I79_020387 (Spectrin alpha chain, brain), Cricetulus griseus

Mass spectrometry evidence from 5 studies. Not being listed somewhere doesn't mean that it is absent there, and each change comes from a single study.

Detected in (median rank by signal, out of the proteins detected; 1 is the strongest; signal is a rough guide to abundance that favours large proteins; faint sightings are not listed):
• CHO-K1GS cells | no. 870 of 4700 (1 study)
• CHO-K1 cells | no. 1200 of 3700 (4 studies, 540 to 1600)

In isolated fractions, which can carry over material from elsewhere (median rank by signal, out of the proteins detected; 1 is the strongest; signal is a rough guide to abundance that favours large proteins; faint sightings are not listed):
• CHO cells, subcellular fractions pooled | no. 1300 of 4600 (1 study)

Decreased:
• CHO-K1 cells from 2 L bioreactor fed-batch cultivations | day 7 vs day 3 of fed-batch cultivation | 2.4× (n=3)
• non-antibody-producing CHO-K1GS cells grown in shake-flask culture | stationary phase (168 h) vs exponential growth phase (96 h) | 1.5× (n=4)